Title: Pseudomonas aeruginosa PA14_01830 Adenine deaminase [Q02UT0]

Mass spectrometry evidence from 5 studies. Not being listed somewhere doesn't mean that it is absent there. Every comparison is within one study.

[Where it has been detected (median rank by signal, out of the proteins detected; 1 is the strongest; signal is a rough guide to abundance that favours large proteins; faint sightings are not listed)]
pellicle biofilm  no. 520 of 1800 (1 study)
cultured cells  no. 1300 of 2700 (5 studies, 1100 to 1600)

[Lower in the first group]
nutrient-replete growth vs 48 h nitrogen starvation — Pseudomonas aeruginosa UCBPP-PA14 cells in MOPS minimal medium — 1.7× (n=4)